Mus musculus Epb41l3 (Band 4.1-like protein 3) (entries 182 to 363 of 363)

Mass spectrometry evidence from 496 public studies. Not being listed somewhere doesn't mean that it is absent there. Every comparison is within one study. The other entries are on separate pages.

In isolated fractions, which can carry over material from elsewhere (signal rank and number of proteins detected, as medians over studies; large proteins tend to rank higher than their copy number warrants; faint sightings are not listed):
* brain, RNA-bound proteins (XRNAX) [no. 6 of 670 (1 study)]
* spinal cord, insoluble fraction [no. 37 of 3800 (1 study)]
* forebrain, integral membranes [no. 41 of 1900 (1 study)]
* brain, synaptoneurosomes [no. 68 of 4300 (1 study)]
* brain, membranes [no. 70 of 3900 (3 studies, 30 to 260)]
* 3T3-J2 fibroblasts, culture medium [no. 42 of 1100 (1 study)]
* cerebral cortex, synaptoneurosomes [no. 110 of 5500 (2 studies, 95 to 130)]
* intestine, integral membranes [no. 85 of 1900 (1 study)]
* spleen, integral membranes [no. 99 of 2200 (1 study)]
* hippocampus, autophagic vesicles [no. 90 of 1800 (1 study)]
* brain, myelin [no. 84 of 1300 (2 studies, 34 to 130)]
* hippocampus, FACS-sorted mossy fiber synaptosomes [no. 120 of 2400 (1 study)]
* striatum, synaptosomes [no. 220 of 7800 (1 study)]
* brain, synaptosomes [no. 120 of 1800 (1 study)]
* MC3T3-E1 cells, matrix vesicles [no. 120 of 1600 (1 study)]
* cerebral cortex, synaptosomes [no. 250 of 6400 (2 studies, 100 to 390)]
* brain, synaptic vesicles [no. 170 of 3100 (1 study)]
* intestinal organoids, mitochondria [no. 170 of 2700 (1 study)]
* inferior colliculus, synaptosome-enriched P2 fraction [no. 230 of 4700 (1 study)]
* sciatic nerve, myelin [no. 120 of 1000 (1 study)]
* GT1-7 cells, light organelle pellet [no. 220 of 3500 (1 study)]
* embryonic fibroblasts, membranes [no. 230 of 3700 (1 study)]
* cerebellum, synaptic membranes [no. 210 of 3000 (1 study)]
* hippocampus, synaptic membranes [no. 210 of 2900 (1 study)]
* retina, membranes [no. 260 of 4200 (1 study)]
* brain and spinal cord, myelin [no. 290 of 4400 (1 study)]
* striatum synaptosomes, synaptosomes [no. 220 of 2500 (1 study)]
* cerebral cortex, synaptic membranes [no. 150 of 1100 (1 study)]
* striatum, crude synaptosomes [no. 140 of 830 (1 study)]
* brain, mitochondria [no. 260 of 2700 (2 studies, 250 to 270)]
* prefrontal cortex, synaptic membranes [no. 290 of 3100 (1 study)]
* GT1-7 cells, mitochondria [no. 300 of 3400 (1 study)]
* synaptosomes [no. 270 of 2300 (2 studies, 220 to 320)]
* cerebral cortex, synaptic fraction [no. 260 of 1700 (1 study)]
* cerebral cortex, cytosol [no. 610 of 8200 (1 study)]
* cerebellar neurons, axons [no. 230 of 1100 (1 study)]
* MIN6 cells, culture medium [no. 220 of 1100 (1 study)]
* dental epithelium, cytoplasm [no. 190 of 790 (1 study)]
* hippocampus, cytosol [no. 630 of 7800 (1 study)]
* hippocampus, synaptosomes [no. 460 of 3900 (6 studies, 110 to 580)]
* primary myoblasts, cytoplasm [no. 470 of 3800 (1 study)]
* brain, extracellular vesicles [no. 350 of 2100 (3 studies, 130 to 370)]
* hippocampus, P2 membrane fraction [no. 420 of 2900 (1 study)]
* striatum, synaptic membranes [no. 430 of 2700 (2 studies, 400 to 460)]
* dental epithelium, nucleus [no. 380 of 2000 (1 study)]
* kidney, integral membranes [no. 380 of 1700 (1 study)]
* hippocampus, soluble fraction [no. 420 of 1500 (1 study)]
* tail tendon, soluble fraction [no. 560 of 2500 (1 study)]
* neocortex, polysomes [no. 510 of 2000 (1 study)]
* brain, nucleus [no. 660 of 3100 (1 study)]
* kidney, nuclear extract [no. 1100 of 7200 (1 study)]
* lung, integral membranes [no. 610 of 2200 (1 study)]
* C2C12 cells, cytoplasm [no. 1100 of 6900 (1 study)]
* astrocytes, culture medium [no. 910 of 3400 (1 study)]
* heart, membranes [no. 1100 of 4900 (1 study)]
* pancreas, soluble fraction [no. 1200 of 4000 (1 study)]
* heart left ventricle, soluble fraction [no. 1500 of 5500 (1 study)]
* bone marrow, membranes [no. 2100 of 8500 (1 study)]

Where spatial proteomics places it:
* plasma membrane [primary neurons, E14TG2a cells]

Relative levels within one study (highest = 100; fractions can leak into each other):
* brain 100, kidney 27, liver 11
* intestinal villus 100, intestinal smooth muscle 15, intestinal crypt (Paneth cell-enriched) 10
* kidney 100, spleen 11, lung 11
* cultured microglia 100, microglia 35, BV-2 cells 3
* brain 100, kidney 35, liver 17
* brain 100, small intestine 28, kidney 26, spleen 14, down to liver 2
* sciatic nerve 100, dorsal spinal cord 88, dorsal root ganglion 42, paw skin 5
* tectum 100, striatum 79, septum 58, frontal cortex 55, down to hippocampus 40

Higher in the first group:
* low-quality vs standard-quality feeder layer, medium at 16 h, in conditioned medium of lethally irradiated mouse 3T3-J2 fibroblast feeder cells: 2.2-fold (n=3)
* 4 weeks vs 1 week of age, in brain of C57BL/6J mice: 3.2-fold (n=9)
* sorafenib vs DMSO, in C2C12 mouse myotubes: 1.8-fold (n=3)
* 72 h of epiblast-like cell induction vs untreated, in mouse embryonic stem cells (E14TG2a) differentiated towards epiblast-like cells: 1.7-fold (n=4)
* 72 h vs 0 h, in mouse embryonic stem cell-derived gastruloids: 1.8-fold (n=3)
* 96 h vs 0 h, in mouse embryonic stem cell-derived gastruloids: 1.9-fold (n=3)
* 120 h vs 0 h, in mouse embryonic stem cell-derived gastruloids: 3-fold (n=3)
* differentiated enterocyte-like state (Wnt inhibition with IWP-2) vs crypt-like state (Wnt stimulation with CHIR99021), in mini-gut organoids grown from mouse Lgr5+ intestinal stem cells in Matrigel: 3-fold (n=3)
* differentiated (Wnt inhibition, IWP-2) vs crypt-like (Wnt stimulation, CHIR99021), in mini-gut organoids grown in Matrigel from mouse Lgr5+ intestinal stem cells: 3.1-fold (n=3)
* Foxn1 overexpression vs GFP control, both in hypoxia, in cultured mouse keratinocytes co-cultured with dermal fibroblasts: 1.5-fold
* 4 weeks vs 1 week of age, in kidney of C57BL/6J mice: 7.5-fold (n=10)
* CDAHFD vs regular chow, in liver of mice: 1.6-fold (n=6)
* 4 weeks vs 1 week of age, in liver of C57BL/6J mice: 2.5-fold (n=10)
* increased flexion loading (Ca3-6) vs normal loading (Ca6-9), in Sdc4 knockout mice, in nucleus pulposus tissue from caudal intervertebral discs of mice: 1.8-fold (n=3)
* ERK inhibitor (24 h) vs DMSO, in primary myoblasts isolated from mouse gastrocnemius muscle and expanded in culture: 2.1-fold (n=3)
* rod-specific Vhl knockout vs control, in outer nuclear layer of retinas from 2.5-month-old mice: 1.9-fold (n=6)
* 14-week-old vs 4-week-old females, in sciatic nerve of C57BL/6J mice: 1.6-fold (n=3)
* CAG-TFAM overexpression vs control, in skeletal muscle of C57BL/6N mice: 2.9-fold (n=4)
* 4 weeks vs 1 week of age, in spleen of C57BL/6J mice: 1.5-fold (n=10)
* smooth muscle-specific LRP1 knockout vs wild type, in superior mesenteric artery of 14-week-old mice: 2.6-fold (n=4)

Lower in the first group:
* wild-type C. rodentium-attached cells (6 dpi) vs uninfected, in EpCAM+ colonic epithelial cells sorted from distal colon of C57BL/6 mice: 1.4-fold (n=3)
* day 3 vs day 0 of reprogramming, wild-type, in mouse embryonic fibroblasts and early iPSC colonies during reprogramming with Yamanaka factors: 2.6-fold (n=3)
* day 3 vs day 0 of reprogramming, CYLD-deficient, in mouse embryonic fibroblasts and early iPSC colonies during reprogramming with Yamanaka factors: 2.2-fold (n=3)
* 48 h of epiblast-like cell induction vs untreated, in mouse embryonic stem cells (E14TG2a) differentiated towards epiblast-like cells: quantified only in 0 min (n=4)
* cyclopiazonic acid (36 h) vs untreated, in cranial motor neurons induced from mouse embryonic stem cells: 1.4-fold (n=2)
* unilateral ureteral obstruction vs sham operation, in kidney of adult mice: quantified only in Sham (n=5)
* liver-specific Uox knockout vs control, in kidney of mice with hepatocyte-specific Uox deletion and control mice: 1.6-fold (n=6)
* high-fat diet, L-NAME and chronic hypoxia vs standard chow diet, in left ventricle of adult mice: 1.6-fold (n=5)
* bleomycin-induced fibrosis at day 28 vs healthy day 0, in lung tissue of mice: 1.9-fold (n=4)
* bleomycin vs saline, in Vcan heterozygous mice, in lung tissue of mice: 2.6-fold (n=3)
* Ndufs4 knockout vs non-targeting control, in allograft tumors of mouse melanoma cells grown in C57BL/6 mice: 2.5-fold (n=4)
* high-fat diet, L-NAME and chronic hypoxia vs standard chow diet, in right ventricle of adult mice: 1.5-fold (n=4)
* spared nerve injury vs sham surgery, 14 days after, in sciatic nerve of 4-week-old male mice: 1.5-fold (n=6)
* old (20 months) vs young (3 months), in ventricular septum of male C57BL/6J mice: 2.3-fold (n=5)

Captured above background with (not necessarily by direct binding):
* astrocyte TurboID endfoot pull-down vs tdTomato control pull-down, both PBS-injected, in streptavidin pull-downs of biotinylated proteins from isolated cortical blood vessels of adult mice with astrocyte-specific AAV expression: 2.1-fold (n=3)
* astrocyte TurboID endfoot pull-down vs tdTomato control pull-down, both LPS-injected, in streptavidin pull-downs of biotinylated proteins from isolated cortical blood vessels of adult mice with astrocyte-specific AAV expression: 2.8-fold (n=3)
* anti-RBM5 mouse antibody pull-down vs no-antibody control, R6/2 model, in brain tissue of wild-type and R6/2 Huntington's disease model mice, co-immunoprecipitation: 3.5-fold (n=4)
* anti-gephyrin antibody 3B11 pull-down vs control IgG pull-down, in pull-downs with anti-gephyrin or control binders from cortex and hippocampus lysates of adult C57BL/6J mice vs pull-downs with control IgG from cortex and hippocampus lysates of adult C57BL/6J mice: 3-fold (n=3, technical repeats)
* anti-gephyrin DARPin-hFc 27G2 pull-down vs control DARPin E3_5-hFc pull-down, in pull-downs with anti-gephyrin or control binders from cortex and hippocampus lysates of adult C57BL/6J mice: quantified only in DARPin 27G2 (n=3, technical repeats)
* anti-MYT1L pull-down vs IgG control, in homozygous Myt1l mutant mice, in immunoprecipitates from brain hemispheres of newborn (P0) mice: 3-fold (n=3)
* Arl13b-TurboID vs wild type without TurboID, in streptavidin pull-downs of biotinylated proteins from brain of adult mice: 5.9-fold (n=3)
* Nex-TurboID vs wild type without TurboID, in streptavidin pull-downs of biotinylated proteins from brain of adult mice: 2.4-fold (n=3)
* CNTNAP2 BioID pull-down vs luciferase BioID control, in BioID streptavidin pull-downs from cultured mouse cortical neurons: 3.1-fold (n=3)
* Advillin-Cre TurboID vs Cre-negative control, both given biotin water, in streptavidin pull-downs from plantar paw skin of adult mice fed biotin water: 19-fold (n=9)

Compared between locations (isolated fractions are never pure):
* MDVs vs parental mitochondria, PINK1 knockout, in Mus musculus brain: 3-fold lower (n=3)
* brain capillary fraction vs whole brain lysate, in Mus musculus: 3.3-fold lower (n=4)
* isolated brain endothelial cells vs full brain tissue, in Mus musculus: 15-fold lower (n=4)
* dentate gyrus granule cells vs CA pyramidal cells, in Mus musculus: 1.6-fold lower (n=2)
* distal vs proximal colon epithelium, in Mus musculus: 1.5-fold lower (n=4)
* dorsal spinal cord vs dorsal root ganglia, in Mus musculus: 2.1-fold higher (n=6)
* RFP-positive vs reporter-negative cells, in FACS-sorted cells from mouse embryonic stem cell-derived gastruloids: 2.3-fold higher (n=3)
* crypt region (Paneth cell-enriched) vs villi, in laser-capture microdissected regions of mouse small intestine: 9.9-fold lower (n=3)
* villi vs crypts, both pair-fed, in Mus musculus: 2.1-fold higher (n=7)
* kidney vs brain, in Mus musculus: 3.8-fold lower (n=2)
* kidney vs brain, in Mus musculus: 2.9-fold lower (n=2)
* kidney vs liver, ZT4, in Mus musculus nuclear extract: 45-fold higher (n=3)
* kidney vs liver, ZT7, in Mus musculus nuclear extract: 30-fold higher (n=3)
* kidney vs liver, ZT10, in Mus musculus nuclear extract: 20-fold higher (n=3)
* abscess vs cortex, 4 days post infection, in Mus musculus: 5.4-fold lower (n=3)
* left atrium vs left ventricle, in heart tissue of mice: 1.6-fold higher (n=3)
* liver vs kidney, in Mus musculus: 1.6-fold lower (n=4)
* liver vs brain, in Mus musculus: 8.9-fold lower (n=2)
* liver vs brain, in Mus musculus: 6-fold lower (n=2)
* lung vs kidney, in Mus musculus: 9.8-fold lower (n=3)
* lung vs liver, in Mus musculus membranes: quantified only in Liver untreated (n=3)
* lung vs liver, ZT7, in Mus musculus nuclear extract: 8.2-fold higher (n=3)
* lung vs liver, ZT10, in Mus musculus nuclear extract: 4.2-fold higher (n=3)
* nucleus vs cytosol, in mouse neural stem cells: 1.6-fold higher (n=4)
* outer nuclear layer vs photoreceptor segments, in control mice, in Mus musculus: 16-fold higher (n=6)
* epithelial cell-enriched fraction vs whole jejunum tissue, in Mus musculus: 1.8-fold higher (n=9)

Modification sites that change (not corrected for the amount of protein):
* S107 phosphorylation (Q9WV92): high KCl (56 mM, 5 min) vs low KCl (5.6 mM, 5 min), in cultured hippocampal neurons from mouse embryos (DIV21): 1.5-fold lower (n=4)
* S428 phosphorylation (Q9WV92): BVD-523 vs no inhibitor, Erk1 R84S, day 3, in mouse NIH3T3 cell clones stably expressing human Erk1: 2.3-fold lower (n=3)
* S451 phosphorylation (Q9WV92): TNF vs untreated, both insulin-stimulated, in mouse 3T3-L1 adipocytes differentiated in culture: 2.3-fold higher (n=4)
* S451 phosphorylation (Q9WV92): TrkC D240A;D242A knock-in vs wild type, in cortex of 4-6 week-old mice: 1.5-fold lower (n=4)
* S451 phosphorylation (Q9WV92): human ULK1 re-expression vs vector control, both starved in HBSS, in ULK1/ULK2 double knockout mouse embryonic fibroblasts: 2.7-fold higher (n=5)
* S451 phosphorylation (UID98319): 0.1 Gy X-rays vs unirradiated, 24 h after irradiation, in mouse IB10 embryonic stem cells: 1.7-fold higher (n=6)
* S456 phosphorylation (Q9WV92): TrkC D240A;D242A knock-in vs wild type, in cortex of 4-6 week-old mice: 1.3-fold lower (n=4)
* S456 phosphorylation (Q9WV92): BVD-523 vs no inhibitor, Erk1 R84S, day 3, in mouse NIH3T3 cell clones stably expressing human Erk1: 3.3-fold lower (n=3)
* S470 phosphorylation (Q9WV92): high KCl (56 mM, 5 min) vs low KCl (5.6 mM, 5 min), in cultured hippocampal neurons from mouse embryos (DIV21): 1.6-fold lower (n=4)
* S486 phosphorylation (Q9WV92): insulin stimulation vs no insulin, both untreated, in 3T3-L1 adipocytes differentiated in culture from fibroblasts: 2.3-fold lower (n=4)
* S486 phosphorylation (Q9WV92): TNF vs untreated, both insulin-stimulated, in mouse 3T3-L1 adipocytes differentiated in culture: 1.9-fold higher (n=4)
* S486 phosphorylation (Q9WV92): P301S (PS19) tauopathy model vs wild type, in brain (anterior left hemisphere) of mice: 2.1-fold higher (n=4)
* S486 phosphorylation (Q9WV92): high KCl (56 mM, 5 min) vs low KCl (5.6 mM, 5 min), in cultured hippocampal neurons from mouse embryos (DIV21): 1.8-fold lower (n=4)
* S486 phosphorylation (Q9WV92): low dose SKF vs vehicle, in striatum of mice: 13-fold higher (n=4)
* S599 phosphorylation (Q9WV92): TNF vs untreated, both insulin-stimulated, in mouse 3T3-L1 adipocytes differentiated in culture: 2.8-fold higher (n=4)
* S599 phosphorylation (Q9WV92): antimycin A vs untreated, both insulin-stimulated, in mouse 3T3-L1 adipocytes differentiated in culture: 2.5-fold lower (n=4)
* S599 phosphorylation (Q9WV92): TNF vs untreated, both unstimulated, in mouse 3T3-L1 adipocytes differentiated in culture: 2.8-fold higher (n=4)
* S601 phosphorylation (Q9WV92): TNF vs untreated, both insulin-stimulated, in mouse 3T3-L1 adipocytes differentiated in culture: 3-fold higher (n=4)
* S601 phosphorylation (Q9WV92): antimycin A vs untreated, both insulin-stimulated, in mouse 3T3-L1 adipocytes differentiated in culture: 2.4-fold lower (n=4)
* S601 phosphorylation (Q9WV92): TNF vs untreated, both unstimulated, in mouse 3T3-L1 adipocytes differentiated in culture: 2.8-fold higher (n=4)
* S767 phosphorylation (Q9WV92): human ULK1 re-expression vs vector control, both starved in HBSS, in ULK1/ULK2 double knockout mouse embryonic fibroblasts: 8.5-fold higher (n=5)
* S799 phosphorylation (Q9WV92): human ULK1 re-expression vs vector control, both starved in HBSS, in ULK1/ULK2 double knockout mouse embryonic fibroblasts: 2.3-fold higher (n=5)
* S799 phosphorylation (Q9WV92): high KCl (56 mM, 5 min) vs low KCl (5.6 mM, 5 min), in cultured hippocampal neurons from mouse embryos (DIV21): 1.8-fold lower (n=4)
* S802 phosphorylation (Q9WV92): high KCl (56 mM, 5 min) vs low KCl (5.6 mM, 5 min), in cultured hippocampal neurons from mouse embryos (DIV21): 2.1-fold lower (n=4)
* S804 phosphorylation (Q9WV92): TNF vs untreated, both insulin-stimulated, in mouse 3T3-L1 adipocytes differentiated in culture: 1.9-fold higher (n=4)
* S804 phosphorylation (Q9WV92): TNF vs untreated, both unstimulated, in mouse 3T3-L1 adipocytes differentiated in culture: 2-fold higher (n=4)
* S804 phosphorylation (Q9WV92): high KCl (56 mM, 5 min) vs low KCl (5.6 mM, 5 min), in cultured hippocampal neurons from mouse embryos (DIV21): 1.7-fold lower (n=4)
* S804 phosphorylation (Q9WV92): p38a deletion (4-hydroxytamoxifen) vs ethanol vehicle, in mouse mammary tumour cells with a conditional p38a (Mapk14) allele, SILAC-labelled cultures, phosphopeptide-enriched: 2.2-fold higher (n=7)
* S96 phosphorylation (Q9WV92): TNF vs untreated, both insulin-stimulated, in mouse 3T3-L1 adipocytes differentiated in culture: 1.7-fold higher (n=4)
* S96 phosphorylation (Q9WV92): P301S (PS19) tauopathy model vs wild type, in brain (anterior left hemisphere) of mice: 2-fold higher (n=4)
* S99+S100 phosphorylation (Q9WV92): TrkC D240A;D242A knock-in vs wild type, in cortex of 4-6 week-old mice: 1.4-fold lower (n=4)
* T409 phosphorylation (Q9WV92): day 3 vs day 1 after plating, wild-type Erk1, in mouse NIH3T3 cell clones stably expressing human Erk1: 3.3-fold higher (n=3)
* T409 phosphorylation (Q9WV92): BVD-523 vs no inhibitor, Erk1 R84S, day 3, in mouse NIH3T3 cell clones stably expressing human Erk1: 2.5-fold lower (n=3)
* T488 phosphorylation (Q9WV92): high KCl (56 mM, 5 min) vs low KCl (5.6 mM, 5 min), in cultured hippocampal neurons from mouse embryos (DIV21): 1.7-fold lower (n=4)
* T493 phosphorylation (Q9WV92): insulin (100 nM, 10 min) vs no insulin, in MPQ-treated cells, in mouse 3T3-L1 adipocytes differentiated in culture: 2.7-fold lower (n=4)
* T493 phosphorylation (Q9WV92): pilocarpine-induced status epilepticus vs mock treatment, both 4 h after, diazepam given to both, in hippocampus of adult male C57BL/6N mice: 1.4-fold lower (n=4)
* T495 phosphorylation (Q9WV92): HBSS starvation (1 h) vs fed DMEM, in ULK1-re-expressing cells, in ULK1/ULK2 double knockout mouse embryonic fibroblasts: 1.6-fold higher (n=5)
* T495 phosphorylation (Q9WV92): high KCl (56 mM, 5 min) vs low KCl (5.6 mM, 5 min), in cultured hippocampal neurons from mouse embryos (DIV21): 1.4-fold lower (n=4)
* T495 phosphorylation (Q9WV92): pilocarpine-induced status epilepticus vs mock treatment, both 4 h after, diazepam given to both, in hippocampus of adult male C57BL/6N mice: 1.4-fold lower (n=4)
* T518 phosphorylation (Q9WV92): high KCl (56 mM, 5 min) vs low KCl (5.6 mM, 5 min), in cultured hippocampal neurons from mouse embryos (DIV21): 1.4-fold lower (n=4)
* T518 phosphorylation (Q9WV92): day 3 vs day 1 after plating, wild-type Erk1, in mouse NIH3T3 cell clones stably expressing human Erk1: 3.2-fold lower (n=3)
* T529 phosphorylation (Q9WV92): TrkC D240A;D242A knock-in vs wild type, in cortex of 4-6 week-old mice: 1.4-fold lower (n=4)
* T600 phosphorylation (Q9WV92): high KCl (56 mM, 5 min) vs low KCl (5.6 mM, 5 min), in cultured hippocampal neurons from mouse embryos (DIV21): 2.1-fold lower (n=4)
* T64 phosphorylation (Q9WV92): HBSS starvation (1 h) vs fed DMEM, in ULK1-re-expressing cells, in ULK1/ULK2 double knockout mouse embryonic fibroblasts: 1.7-fold lower (n=5)
* T64 phosphorylation (Q9WV92): day 3 vs day 1 after plating, wild-type Erk1, in mouse NIH3T3 cell clones stably expressing human Erk1: 2.4-fold lower (n=3)